LSP1 (Lymphocyte specific protein 1) in Bos taurus

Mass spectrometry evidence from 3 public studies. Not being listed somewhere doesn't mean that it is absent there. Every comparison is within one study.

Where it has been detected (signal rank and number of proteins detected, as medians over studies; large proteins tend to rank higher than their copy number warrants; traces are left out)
* testis: no. 480 of 4400 (1 study)
* myoblasts: no. 2900 of 4800 (1 study)

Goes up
* estrous cycle day >18 vs day 13-17 (regression) — corpus luteum of German Fleckvieh dairy cows — 2.7× (n=8)
* conventional differentiation medium vs undifferentiated myoblasts in myoblast medium — primary bovine myoblast lines derived from skeletal muscle and expanded in culture — 1.5× (n=2)